Amine oxidase (LOC100147151) in Equus caballus

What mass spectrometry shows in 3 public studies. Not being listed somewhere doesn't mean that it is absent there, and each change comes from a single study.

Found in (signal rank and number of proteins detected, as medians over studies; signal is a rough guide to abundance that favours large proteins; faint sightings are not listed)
• uterine fluid	no. 13 of 360 (1 study)
• seminal plasma	no. 65 of 550 (1 study)
• yolk sac fluid	no. 260 of 660 (1 study)
• endometrium	no. 780 of 2000 (1 study)